Drosophila melanogaster anon-EST:Posey214 (Complex I-9kD) [Q9VZ01]

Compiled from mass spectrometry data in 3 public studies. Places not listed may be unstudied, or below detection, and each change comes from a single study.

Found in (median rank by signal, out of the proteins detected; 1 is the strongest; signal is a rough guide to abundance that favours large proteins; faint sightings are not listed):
* flight muscle  rank 380 of 2200 (1 study)

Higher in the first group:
* P. entomophila infection (16 h) vs uninfected — dissected guts of adult female Drosophila melanogaster — 3.1x (n=5)

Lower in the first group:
* POLγ exonuclease-deficient mtDNA mutator vs tamas wild-type control — fat body of third instar Drosophila melanogaster larvae — 2x (n=4)